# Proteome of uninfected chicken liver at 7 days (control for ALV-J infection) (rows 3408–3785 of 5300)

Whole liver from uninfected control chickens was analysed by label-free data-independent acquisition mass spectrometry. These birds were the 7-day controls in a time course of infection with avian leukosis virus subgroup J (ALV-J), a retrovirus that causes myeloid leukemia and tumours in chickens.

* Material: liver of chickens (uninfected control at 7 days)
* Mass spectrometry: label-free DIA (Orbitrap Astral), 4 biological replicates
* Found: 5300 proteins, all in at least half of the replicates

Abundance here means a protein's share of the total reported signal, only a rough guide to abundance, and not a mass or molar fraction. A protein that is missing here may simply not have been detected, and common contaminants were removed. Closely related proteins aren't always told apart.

3408. JMJD8 – Jumonji domain containing 8  27 ppm
3409. SCARF1 – Scavenger receptor class F member 1  27 ppm
3410. SSU72 – RNA polymerase II subunit A C-terminal domain phosphatase SSU72  27 ppm
3411. WASL – Wiskott-Aldrich syndrome like  27 ppm
3412. LOC101750560 – non-specific serine/threonine protein kinase  27 ppm
3413. GOSR1 – Golgi SNAP receptor complex member 1  27 ppm
3414. MTSS1 – MTSS1, I-BAR domain containing  27 ppm
3415. DHX38 – RNA helicase  27 ppm
3416. cRhoB – GTP-binding protein  27 ppm
3417. AGO2 – Protein argonaute-2  27 ppm
3418. DIS3L2 – DIS3-like exonuclease 2  27 ppm
3419. CPD – Carboxypeptidase D  27 ppm
3420. MTERF2 – Mitochondrial transcription termination factor 2  27 ppm
3421. XRN1 – 5'-3' exoribonuclease 1  27 ppm
3422. UBXN4 – UBX domain-containing protein 4  27 ppm
3423. APOA5 – Apolipoprotein A-V  27 ppm
3424. CREB3L3 – cAMP responsive element binding protein 3 like 3  27 ppm
3425. USP47 – Ubiquitin carboxyl-terminal hydrolase 47  27 ppm
3426. STK25 – non-specific serine/threonine protein kinase  27 ppm
3427. COL3A1 – Collagen alpha-1(III) chain  27 ppm
3428. MPRIP – Myosin phosphatase Rho interacting protein  27 ppm
3429. FKBP10 – peptidylprolyl isomerase  27 ppm
3430. PELO – Protein pelota homolog  26 ppm
3431. LOC107049500 – Peroxisomal biogenesis factor 19  26 ppm
3432. WIPI2 – WD repeat domain phosphoinositide-interacting protein 2  26 ppm
3433. COL24A1 – Fibrillar collagen NC1 domain-containing protein  26 ppm, detected in 2 of 4
3434. SPATS2L – Spermatosis associated serine rich 2 like  26 ppm
3435. RFC5 – Replication factor C subunit 5  26 ppm, detected in 3 of 4
3436. MRPS25 – Small ribosomal subunit protein mS25  26 ppm
3437. BACH1 – BTB domain and CNC homolog 1  26 ppm
3438. PRPF4B – Serine/threonine-protein kinase PRP4 homolog  26 ppm
3439. LOC107049991 – EH domain containing 2  26 ppm
3440. GBE – Heat shock 70 kDa protein 12A  26 ppm
3441. NUDT19 – Acyl-coenzyme A diphosphatase NUDT19  26 ppm
3442. GIMD1 – GIMAP family P-loop NTPase domain containing 1  26 ppm
3443. ERGIC2 – Endoplasmic reticulum-Golgi intermediate compartment protein  26 ppm
3444. ACTR10 – Actin related protein 10  26 ppm
3445. COMMD9 – COMM domain containing 9  26 ppm
3446. PDPR – Pyruvate dehydrogenase phosphatase regulatory subunit  26 ppm
3447. LYG2 – Lysozyme g  26 ppm
3448. eif1ad – Probable RNA-binding protein EIF1AD  26 ppm
3449. LOC769000 – Mothers against decapentaplegic homolog  26 ppm
3450. GFM2 – Ribosome-releasing factor 2, mitochondrial  26 ppm
3451. FADS6 – Fatty acid desaturase 6  26 ppm
3452. BRD4 – Bromodomain-containing protein 4  26 ppm
3453. DDO – D-aspartate oxidase  26 ppm
3454. PNPLA8 – PNPLA8  26 ppm
3455. DHX36 – RNA helicase  26 ppm
3456. TBL1XR1 – Transducin beta like 1 X-linked receptor 1  26 ppm
3457. MAU2 – MAU2 chromatid cohesion factor homolog  26 ppm
3458. GATC – Glutamyl-tRNA(Gln) amidotransferase subunit C, mitochondrial  26 ppm
3459. PARP9 – Poly(ADP-ribose) polymerase family member 9  26 ppm
3460. HIP1 – Huntingtin interacting protein 1  26 ppm
3461. PHOSPHO1 – Phosphoethanolamine/phosphocholine phosphatase  26 ppm
3462. FAM20B – FAM20B, glycosaminoglycan xylosylkinase  26 ppm
3463. GGH – folate gamma-glutamyl hydrolase  26 ppm
3464. IPO4 – Importin N-terminal domain-containing protein  26 ppm
3465. SLCO2A1 – Solute carrier organic anion transporter family member  26 ppm
3466. MCM2 – DNA replication licensing factor MCM2  26 ppm
3467. NCK1 – Cytoplasmic protein  26 ppm
3468. UBLCP1 – Ubiquitin-like domain-containing CTD phosphatase 1  26 ppm
3469. WDR33 – WD repeat domain 33  26 ppm
3470. TUBGCP2 – Gamma-tubulin complex component  26 ppm
3471. PAQR9 – Progestin and adipoQ receptor family member 9  26 ppm
3472. HGH1 – Protein HGH1 homolog  26 ppm
3473. UBQLN4 – Ubiquilin 4  26 ppm
3474. CELF1 – CUGBP Elav-like family member 1  26 ppm
3475. UBR7 – Ubiquitin protein ligase E3 component n-recognin 7 (putative)  26 ppm
3476. MMS19 – MMS19 nucleotide excision repair protein  26 ppm
3477. VWF – von Willebrand factor  25 ppm
3478. MOCS3 – Adenylyltransferase and sulfurtransferase MOCS3  25 ppm
3479. CPNE8 – Copine 8  25 ppm
3480. SLC25A47 – Solute carrier family 25 member 47  25 ppm
3481. CBLB – E3 ubiquitin-protein ligase CBL  25 ppm, detected in 3 of 4
3482. POLR2L – DNA-directed RNA polymerases I, II, and III subunit RPABC5  25 ppm
3483. DCAF8 – DDB1- and CUL4-associated factor 8  25 ppm
3484. M6PR – Mannose-6-phosphate receptor, cation dependent  25 ppm
3485. NT5DC2 – 5'-nucleotidase domain containing 2  25 ppm
3486. IWS1 – Interacts with SUPT6H, CTD assembly factor 1  25 ppm
3487. PAPOLB – Poly(A) polymerase  25 ppm
3488. RANBP3 – RAN binding protein 3  25 ppm
3489. ABHD4 – 1-acylglycerol-3-phosphate O-acyltransferase ABHD5  25 ppm
3490. DHX30 – ATP-dependent RNA helicase DHX30  25 ppm
3491. NOC4L – Nucleolar complex protein 4 homolog  25 ppm
3492. EXOSC6 – Exosome component 6  25 ppm
3493. SEC61A2 – Sec61 translocon alpha 2 subunit  25 ppm, detected in 3 of 4
3494. ETNK2 – ethanolamine kinase  25 ppm
3495. PRKCDBP – Caveolae associated protein 2  25 ppm
3496. VPS13C – Vacuolar protein sorting 13 homolog C  25 ppm
3497. SMARCD2 – SWI/SNF related, matrix associated, actin dependent regulator of chromatin, subfamily d, member 2  25 ppm
3498. EXOSC8 – Ribosomal RNA-processing protein 43  25 ppm
3499. BNIP3L – BCL2 interacting protein 3 like  25 ppm
3500. TBXAS1 – Thromboxane-A synthase  25 ppm
3501. ascc3 – Activating signal cointegrator 1 complex subunit 3  25 ppm
3502. RBM22 – Pre-mRNA-splicing factor RBM22  25 ppm
3503. HHLA2 – HERV-H LTR-associating 2  25 ppm
3504. NIP7 – 60S ribosome subunit biogenesis protein NIP7 homolog  25 ppm
3505. ANXA13 – Annexin  25 ppm
3506. TBC1D13 – TBC1 domain family member 13  25 ppm
3507. INTS13 – Integrator complex subunit 13  25 ppm
3508. CHM – CHM, Rab escort protein 1  25 ppm
3509. SUPT6H – Transcription elongation factor spt6  25 ppm
3510. VPS36 – Vacuolar protein-sorting-associated protein 36  25 ppm
3511. ALG5 – dolichyl-phosphate beta-glucosyltransferase  25 ppm
3512. NLE1 – Notchless protein homolog 1  25 ppm
3513. MYO9B – Myosin IXB  25 ppm
3514. TINAGL1 – Tubulointerstitial nephritis antigen like 1  25 ppm
3515. MAPRE2 – Microtubule-associated protein RP/EB family member 2  25 ppm
3516. ANAPC1 – Anaphase promoting complex subunit 1  25 ppm
3517. EIF2D – Eukaryotic translation initiation factor 2D  25 ppm
3518. UBE2A – Ubiquitin conjugating enzyme E2 A  25 ppm
3519. WASHC4 – WASH complex subunit 4  25 ppm
3520. TRAPPC12 – Trafficking protein particle complex subunit 12  25 ppm
3521. DNAJC1 – DnaJ heat shock protein family (Hsp40) member C1  25 ppm
3522. TIGAR – Fructose-2,6-bisphosphatase TIGAR  25 ppm
3523. GALNT2 – Polypeptide N-acetylgalactosaminyltransferase  25 ppm
3524. NUB1 – Negative regulator of ubiquitin like proteins 1  25 ppm
3525. NAALADL2 – N-acetylated alpha-linked acidic dipeptidase like 2  25 ppm
3526. ATRN – Attractin  25 ppm
3527. THUMPD1 – THUMP domain containing 1  25 ppm
3528. FAM171A1 – Family with sequence similarity 171 member A1  25 ppm
3529. ACP5 – Tartrate-resistant acid phosphatase type 5  25 ppm
3530. TRAPPC11 – Trafficking protein particle complex subunit 11  25 ppm
3531. PI4KA – 1-phosphatidylinositol 4-kinase  24 ppm
3532. GNG12 – Guanine nucleotide-binding protein subunit gamma  24 ppm
3533. ASCC1 – Activating signal cointegrator 1 complex subunit 1  24 ppm
3534. MARCHF5 – E3 ubiquitin-protein ligase MARCHF5  24 ppm
3535. DTX3L – E3 ubiquitin-protein ligase  24 ppm
3536. AAAS – Aladin WD repeat nucleoporin  24 ppm
3537. COG2 – Conserved oligomeric Golgi complex subunit 2  24 ppm
3538. KLHL25 – Kelch like family member 25  24 ppm
3539. ABLIM1 – Actin binding LIM protein 1  24 ppm
3540. MGMT – Methylated-DNA--protein-cysteine methyltransferase  24 ppm
3541. LY86 – Lymphocyte antigen 86  24 ppm
3542. SUN1 – Sad1 and UNC84 domain containing 1  24 ppm
3543. ABCC3 – ABC-type glutathione-S-conjugate transporter  24 ppm
3544. CLPTM1L – Lipid scramblase CLPTM1L  24 ppm
3545. SLC30A10 – Solute carrier family 30 member 10  24 ppm
3546. CDC40 – Cell division cycle 40  24 ppm
3547. ENSA – Alpha-endosulfine  24 ppm
3548. WDR12 – Ribosome biogenesis protein WDR12  24 ppm
3549. RIPK1 – Receptor interacting serine/threonine kinase 1  24 ppm
3550. DYSF – Dysferlin  24 ppm
3551. CCZ1 – Vacuolar fusion protein CCZ1 homolog  24 ppm
3552. GCH1 – GTP cyclohydrolase 1  24 ppm
3553. PARP12 – Poly(ADP-ribose) polymerase family member 12  24 ppm
3554. SAMHD1 – Deoxynucleoside triphosphate triphosphohydrolase SAMHD1  24 ppm
3555. PML – Protein PML  24 ppm, detected in 3 of 4
3556. ARHGAP12 – Rho GTPase activating protein 12  24 ppm
3557. LGALS3 – Galectin 3  24 ppm, detected in 3 of 4
3558. FUCA1 – Alpha-L-fucosidase  24 ppm
3559. TOM1 – Target of Myb1 membrane trafficking protein  24 ppm
3560. ATP6V0A1 – V-type proton ATPase 116 kDa subunit a 1  24 ppm
3561. PKN2 – protein kinase C  24 ppm
3562. SLC33A1 – Solute carrier family 33 member 1  24 ppm
3563. NR3C1 – Glucocorticoid receptor  24 ppm
3564. LOC107049124 – Ig-like domain-containing protein  24 ppm, detected in 3 of 4
3565. LYVE1 – Lymphatic vessel endothelial hyaluronan receptor 1  24 ppm
3566. LRRFIP1 – LRR binding FLII interacting protein 1  24 ppm
3567. C7 – Complement C7  24 ppm
3568. RMND1 – Required for meiotic nuclear division 1 homolog  24 ppm
3569. P46157 – Gallinacin-1 alpha  24 ppm, detected in 3 of 4
3570. PHKA1 – Phosphorylase b kinase regulatory subunit  24 ppm
3571. LYSMD2 – LysM and putative peptidoglycan-binding domain-containing protein 2  24 ppm
3572. PPP1R8 – Protein phosphatase 1 regulatory subunit 8  24 ppm
3573. HSBP1 – Heat shock factor-binding protein 1  24 ppm
3574. PDK4 – Protein-serine/threonine kinase  24 ppm
3575. EXOSC9 – Exosome complex component RRP45  24 ppm
3576. NAA20 – N-alpha-acetyltransferase 20  24 ppm
3577. BCCIP – Protein BCCIP homolog  24 ppm
3578. APAF1 – Apoptotic protease-activating factor 1  24 ppm
3579. OTUD4 – ubiquitinyl hydrolase 1  24 ppm
3580. CTR9 – CTR9 homolog, Paf1/RNA polymerase II complex component  24 ppm
3581. LOC425607 – procollagen galactosyltransferase  24 ppm
3582. PEX13 – Peroxisomal membrane protein PEX13  24 ppm
3583. ATP2B1 – Plasma membrane calcium-transporting ATPase 1  24 ppm
3584. SORT1 – Sortilin 1  24 ppm
3585. EHD4 – EH domain containing 4  24 ppm
3586. LPIN1 – phosphatidate phosphatase  24 ppm
3587. TMEM87B – Transmembrane protein 87A  24 ppm
3588. LAD1 – Ladinin 1  24 ppm
3589. ATP7B – P-type Cu(+) transporter  24 ppm
3590. CCDC43 – Coiled-coil domain-containing protein 43  24 ppm
3591. PPIL3 – Peptidyl-prolyl cis-trans isomerase-like 3  23 ppm
3592. FAM192A – Family with sequence similarity 192 member A  23 ppm
3593. RAB27A – Ras-related protein Rab-27A  23 ppm
3594. FABP5 – Fatty acid-binding protein 5  23 ppm
3595. CYP8B1 – Cytochrome P450 family 8 subfamily B member 1  23 ppm
3596. NAT10 – RNA cytidine acetyltransferase  23 ppm
3597. TMEM106B – Transmembrane protein 106B  23 ppm
3598. PPFIA1 – PTPRF interacting protein alpha 1  23 ppm
3599. SFSWAP – Splicing factor SWAP  23 ppm, detected in 3 of 4
3600. SIGIRR – Single Ig and TIR domain containing  23 ppm
3601. FNDC3A – Fibronectin type-III domain-containing protein 3a  23 ppm
3602. PIGG – GPI ethanolamine phosphate transferase 2  23 ppm
3603. DHX29 – ATP-dependent RNA helicase DHX29  23 ppm
3604. ATP1A3 – Sodium/potassium-transporting ATPase subunit alpha-3  23 ppm
3605. PROX1 – Prospero homeobox protein 1  23 ppm
3606. NELFB – Negative elongation factor complex member B  23 ppm
3607. P4HA1 – Prolyl 4-hydroxylase subunit alpha-1  23 ppm
3608. FAM134A – Reticulophagy regulator 2  23 ppm
3609. TUBB6 – Tubulin beta chain  23 ppm
3610. PGLYRP2 – Peptidoglycan recognition protein 2  23 ppm
3611. WDR82 – WD repeat-containing protein 82  23 ppm
3612. RMDN3 – Regulator of microtubule dynamics protein 3  23 ppm, detected in 3 of 4
3613. PER2 – Period circadian protein homolog 2  23 ppm, detected in 3 of 4
3614. PTPN12 – protein-tyrosine-phosphatase  23 ppm
3615. CCDC12 – Coiled-coil domain containing 12  23 ppm
3616. SIN3A – SIN3 transcription regulator family member A  23 ppm
3617. MTIF2 – Mitochondrial translational initiation factor 2  23 ppm
3618. PCYT1A – choline-phosphate cytidylyltransferase  23 ppm
3619. LOC101750690 – tryptophan--tRNA ligase  23 ppm
3620. ZPR1 – ZPR1 zinc finger  23 ppm
3621. PIK3C3 – Phosphatidylinositol 3-kinase catalytic subunit type 3  23 ppm
3622. THRSP – Thyroid hormone responsive  23 ppm
3623. THNSL1 – Threonine synthase like 1  23 ppm
3624. ATP8B4 – Phospholipid-transporting ATPase  23 ppm
3625. LOC429518 – Dedicator of cytokinesis protein 2  23 ppm
3626. POLE3 – DNA polymerase epsilon subunit 3  23 ppm, detected in 3 of 4
3627. LSG1 – Large subunit GTPase 1 homolog  23 ppm
3628. SLK – non-specific serine/threonine protein kinase  23 ppm
3629. CKI – Beta-1,4-galactosyltransferase  23 ppm
3630. A0A8V0WZG3 – DH domain-containing protein  23 ppm
3631. PARD3 – Par-3 family cell polarity regulator  23 ppm
3632. NUP107 – Nuclear pore complex protein  23 ppm
3633. COG4 – Conserved oligomeric Golgi complex subunit 4  23 ppm
3634. CRBN – Protein cereblon  23 ppm
3635. C9orf78 – Chromosome 9 open reading frame 78  23 ppm
3636. PTPRF – Receptor-type tyrosine-protein phosphatase F  23 ppm
3637. CMPK2 – dTMP kinase  23 ppm
3638. EIF2AK4 – non-specific serine/threonine protein kinase  23 ppm
3639. TIA1 – TIA1 cytotoxic granule associated RNA binding protein  23 ppm
3640. CD99 – CD99 molecule (human Xg blood group)  23 ppm
3641. PIP4K2A – Phosphatidylinositol 5-phosphate 4-kinase type-2 alpha  23 ppm
3642. PDZD11 – PDZ domain-containing protein 11  23 ppm
3643. PDXP – Pyridoxal phosphatase  23 ppm
3644. PODXL – Podocalyxin  23 ppm, detected in 3 of 4
3645. SETD3 – Actin-histidine N-methyltransferase  23 ppm
3646. DEPTOR – DEP domain containing MTOR-interacting protein  23 ppm
3647. HPRT1 – Hypoxanthine-guanine phosphoribosyltransferase  23 ppm
3648. ZC3HC1 – Zinc finger C3HC-type containing 1  23 ppm
3649. C12orf57 – Protein C10  23 ppm
3650. VPS26B – VPS26, retromer complex component B  23 ppm
3651. PGGHG – Protein-glucosylgalactosylhydroxylysine glucosidase  23 ppm
3652. XPO4 – Exportin-4  23 ppm
3653. TDRD7 – Tudor domain-containing protein 7  23 ppm
3654. LIAS – Lipoyl synthase, mitochondrial  23 ppm
3655. ASCC2 – Activating signal cointegrator 1 complex subunit 2  23 ppm
3656. MOCOS – Molybdenum cofactor sulfurase  23 ppm
3657. METAP1D – Methionine aminopeptidase  23 ppm
3658. GNPAT – Dihydroxyacetone phosphate acyltransferase  23 ppm
3659. MPEG1 – Macrophage-expressed gene 1 protein  23 ppm
3660. LIPA – Lipase  23 ppm
3661. GBP4L – GB1/RHD3-type G domain-containing protein  23 ppm
3662. NAGLU – N-acetyl-alpha-glucosaminidase  23 ppm
3663. MBLAC2 – Acyl-coenzyme A thioesterase MBLAC2  22 ppm
3664. VPS39 – VPS39 subunit of HOPS complex  22 ppm
3665. ACBD6 – Acyl-CoA-binding domain-containing protein 6  22 ppm
3666. HNF4A – Hepatocyte nuclear factor 4 alpha  22 ppm
3667. NEK7 – NEK6-subfamily protein kinase  22 ppm
3668. TBCD – Tubulin-specific chaperone D  22 ppm
3669. SH3KBP1 – SH3 domain containing kinase binding protein 1  22 ppm
3670. RBM34 – RNA binding motif protein 34  22 ppm
3671. GFER – Sulfhydryl oxidase  22 ppm
3672. CAMK2D – Calcium/calmodulin-dependent protein kinase type II delta chain  22 ppm
3673. ELOVL6 – Very long chain fatty acid elongase 6  22 ppm
3674. APBB1IP – Amyloid beta A4 precursor protein-binding family B member 1-interacting protein  22 ppm
3675. ITGA6 – Integrin alpha-6  22 ppm
3676. GOLIM4 – Golgi integral membrane protein 4  22 ppm
3677. GOLM2 – Protein GOLM2  22 ppm
3678. RPP30 – Ribonuclease P/MRP subunit p30  22 ppm
3679. EXOG – Exo/endonuclease G  22 ppm
3680. PLEKHF2 – Pleckstrin homology domain-containing family F member 2  22 ppm
3681. MEAK7 – MTOR-associated protein MEAK7  22 ppm
3682. VPS13D – Vacuolar protein sorting 13 homolog D  22 ppm
3683. SMPD4 – Sphingomyelin phosphodiesterase 4  22 ppm
3684. DHRS13 – Dehydrogenase/reductase 13  22 ppm
3685. VPS53 – Vacuolar protein sorting-associated protein 53 homolog  22 ppm
3686. WDR4 – WD repeat domain 4  22 ppm
3687. RBBP6 – RB binding protein 6, ubiquitin ligase  22 ppm
3688. PYCR1 – Pyrroline-5-carboxylate reductase  22 ppm
3689. MBD2 – Methyl-CpG binding domain protein 2  22 ppm
3690. NARFL – Nuclear prelamin A recognition factor-like protein  22 ppm
3691. SNX4 – Sorting nexin 4  22 ppm
3692. PUS1 – Pseudouridine synthase 1  22 ppm
3693. TBK1 – TANK binding kinase 1  22 ppm
3694. DNAJB1 – DnaJ heat shock protein family (Hsp40) member B1  22 ppm
3695. ITPR2 – Inositol 1,4,5-trisphosphate receptor  22 ppm
3696. LOC107050103 – RING-type E3 ubiquitin transferase  22 ppm
3697. MICALL2 – MICAL like 2  22 ppm
3698. ABCF3 – ATP binding cassette subfamily F member 3  22 ppm
3699. YTHDC1 – YTH domain-containing family protein  22 ppm
3700. GALNT7 – Polypeptide N-acetylgalactosaminyltransferase  22 ppm
3701. SULT1B – Sulfotransferase  22 ppm
3702. MMGT1 – Membrane magnesium transporter 1  22 ppm
3703. MYO1E – Myosin IE  22 ppm
3704. NPC1 – NPC intracellular cholesterol transporter 1  22 ppm
3705. SMARCE1 – SWI/SNF related, matrix associated, actin dependent regulator of chromatin, subfamily e, member 1  22 ppm
3706. EPCAM – Epithelial cell adhesion molecule  22 ppm
3707. PGM2L1 – Phosphoglucomutase 2 like 1  22 ppm
3708. MXRA7 – Matrix-remodeling-associated protein 7  22 ppm
3709. MCM4 – DNA replication licensing factor MCM4  22 ppm
3710. PSIP1 – Lens epithelium-derived growth factor  22 ppm
3711. MTFR1 – Mitochondrial fission regulator 1  22 ppm
3712. NHLRC3 – NHL repeat containing 3  22 ppm
3713. MET – Hepatocyte growth factor receptor  22 ppm
3714. RNGTT – mRNA-capping enzyme  22 ppm
3715. F8A3 – Factor VIII intron 22 protein  22 ppm
3716. ATP2A3 – Sarcoplasmic/endoplasmic reticulum calcium ATPase 3  22 ppm
3717. RNASEL – Ribonuclease L  22 ppm
3718. ARIH2 – RBR-type E3 ubiquitin transferase  22 ppm
3719. INTS6L – Integrator complex subunit 6 like  22 ppm
3720. ZNF830 – Zinc finger protein 830  22 ppm
3721. RPTOR – Regulatory associated protein of MTOR complex 1  22 ppm
3722. MRRFP1 – Mitochondrial ribosome recycling factor pseudo 1  22 ppm
3723. CLCC1 – Chloride channel CLIC-like protein 1  22 ppm
3724. IER5 – Immediate early response 5  22 ppm, detected in 2 of 4
3725. CUNH17orf49 – Chromatin complexes subunit BAP18  22 ppm
3726. SMPDL3A – Sphingomyelin phosphodiesterase acid like 3A  22 ppm
3727. LOC121106432 – SRCR domain-containing protein  22 ppm
3728. IPO13 – Importin-13  22 ppm
3729. VPS37B – VPS37B subunit of ESCRT-I  22 ppm
3730. SLC12A7 – Solute carrier family 12 member 7  22 ppm
3731. LOC100859273 – HECT-type E3 ubiquitin transferase  22 ppm
3732. P15979 – Class I histocompatibility antigen, F10 alpha chain  22 ppm
3733. FAM175B – Family with sequence similarity 175 member B  22 ppm
3734. CPEB4 – Cytoplasmic polyadenylation element binding protein 4  22 ppm
3735. BDH1A – D-beta-hydroxybutyrate dehydrogenase, mitochondrial  22 ppm
3736. DLGAP4 – DLG associated protein 4  22 ppm
3737. PLXNA1 – Plexin A1  22 ppm
3738. SNX33 – Sorting nexin  22 ppm
3739. SLC38A3 – Solute carrier family 38 member 3  22 ppm
3740. BAG1 – BCL2 associated athano 1  22 ppm
3741. CORO2A – Coronin  22 ppm
3742. RBMS2 – RNA binding motif single stranded interacting protein 2  22 ppm
3743. PARP3 – Protein mono-ADP-ribosyltransferase PARP3  21 ppm
3744. SEPTIN14 – Septin  21 ppm
3745. ARHGEF6 – Rho guanine nucleotide exchange factor 6  21 ppm
3746. RBMS3 – RNA binding motif single stranded interacting protein 3  21 ppm
3747. P01875 – Ig mu chain C region  21 ppm
3748. SMC5 – Structural maintenance of chromosomes protein 5  21 ppm, detected in 3 of 4
3749. LOC107056275 – F-box domain-containing protein  21 ppm
3750. CCDC50 – Coiled-coil domain-containing protein 50  21 ppm
3751. LRRC8D – Leucine rich repeat containing 8 VRAC subunit D  21 ppm
3752. C3H8ORF80 – Dynamin N-terminal domain-containing protein  21 ppm
3753. TTC1 – Tetratricopeptide repeat domain 1  21 ppm
3754. NFIB – Nuclear factor 1 B-type  21 ppm
3755. GOLT1B – Golgi transport 1B  21 ppm
3756. SERPINA10 – Serpin family A member 10  21 ppm
3757. WDR18 – WD repeat domain 18  21 ppm
3758. CENPV – CENP-V/GFA domain-containing protein  21 ppm
3759. SOAT1 – O-acyltransferase  21 ppm
3760. COG6 – Conserved oligomeric Golgi complex subunit 6  21 ppm
3761. NAA16 – N-alpha-acetyltransferase 16, NatA auxiliary subunit  21 ppm
3762. NSUN4 – NOP2/Sun RNA methyltransferase family member 4  21 ppm
3763. HTT – Huntingtin  21 ppm
3764. SLTM – SAFB like transcription modulator  21 ppm
3765. INSR – Tyrosine-protein kinase receptor  21 ppm
3766. C18orf8 – Regulator of MON1-CCZ1  21 ppm
3767. BIRC8 – E3 ubiquitin-protein ligase XIAP  21 ppm
3768. EDEM3 – alpha-1,2-Mannosidase  21 ppm
3769. HCLS1 – Hematopoietic cell-specific Lyn substrate 1  21 ppm
3770. MTMR14 – Myotubularin related protein 14  21 ppm
3771. PLD3 – 5'-3' exonuclease PLD3  21 ppm
3772. TRIM7.2 – Tripartite motif containing 7.2  21 ppm
3773. RBM15 – RNA binding motif protein 15  21 ppm
3774. LAMP2 – Lysosome-associated membrane glycoprotein 2  21 ppm
3775. LTC4SL – Leukotriene C4 synthase  21 ppm
3776. VPS16 – Vacuolar protein sorting-associated protein 16 homolog  21 ppm
3777. POLR2E – DNA-directed RNA polymerase II subunit E  21 ppm
3778. PPP4R2 – Serine/threonine-protein phosphatase 4 regulatory subunit 2  21 ppm
3779. INPP1 – Inositol polyphosphate 1-phosphatase  21 ppm
3780. STAG2 – Cohesin subunit SA  21 ppm
3781. HMGA1 – High mobility group AT-hook 1  21 ppm
3782. TLR3 – Toll-like receptor 3  21 ppm
3783. ZC3H7B – Zinc finger CCCH-type containing 7B  21 ppm
3784. AFG1L – AFG1 like ATPase  21 ppm
3785. TNFAIP8 – Tumor necrosis factor alpha-induced protein 8  21 ppm